## Lrrn1 – Leucine-rich repeat neuronal protein 1, Mus musculus [Q61809]

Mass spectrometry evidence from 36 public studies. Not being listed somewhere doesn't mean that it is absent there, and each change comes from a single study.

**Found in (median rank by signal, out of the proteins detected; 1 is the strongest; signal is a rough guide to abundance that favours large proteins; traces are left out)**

cerebrospinal fluid | rank 460 of 1800 (5 studies, 360 to 610)
spinal cord stem cell cultures | rank 770 of 4900 (1 study)
muscle stem cells | rank 1000 of 6900 (1 study)
dorsal root ganglion | rank 2700 of 7900 (3 studies, 1500 to 3300)
primary myoblasts | rank 2400 of 5000 (2 studies, 1700 to 3200)
dentate gyrus | rank 2600 of 4700 (1 study)
cortical neurons | rank 3400 of 7700 (2 studies, 3000 to 3800)
cortex | rank 3400 of 6700 (1 study)
hippocampus | rank 3500 of 6000 (4 studies, 2600 to 4200)
hippocampal neurons | rank 4100 of 8000 (1 study)
ovary | rank 3600 of 5900 (1 study)
somites | rank 4200 of 7500 (1 study)
brain | rank 4200 of 7600 (8 studies, middle half 3000 to 4800)
primary neurons | rank 4700 of 9200 (1 study)
posterior presomitic mesoderm | rank 4200 of 7400 (1 study)
thalamus | rank 4600 of 8800 (1 study)
striatum | rank 4900 of 8800 (1 study)
anterior presomitic mesoderm | rank 4600 of 7500 (1 study)
pancreatic islets | rank 5700 of 8500 (2 studies, 5600 to 5700)
cerebral cortex | rank 6000 of 8600 (1 study)

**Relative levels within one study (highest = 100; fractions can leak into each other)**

dorsal root ganglion 100, dorsal spinal cord 30

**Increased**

primary myoblasts isolated from mouse gastrocnemius muscle and expanded in culture; ERK inhibitor (24 h) vs DMSO: 1.9-fold (n=3)

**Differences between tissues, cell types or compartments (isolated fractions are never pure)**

Mus musculus; dorsal spinal cord vs dorsal root ganglia: 3.2-fold lower (n=6)